**Glu-Asp**

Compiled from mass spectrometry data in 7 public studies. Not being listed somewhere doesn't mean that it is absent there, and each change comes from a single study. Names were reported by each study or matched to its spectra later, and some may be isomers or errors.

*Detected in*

  larva (Danio rerio); 1 study
  HOG cells (Homo sapiens); 1 study
  intestinal lumen (Homo sapiens); 1 study
  stool (Homo sapiens); 1 study
  neutrophils (Homo sapiens); 1 study
  blood serum (Homo sapiens); 1 study
  glioma stem cells (Homo sapiens); 1 study
  adult female worms (Schistosoma mansoni); 1 study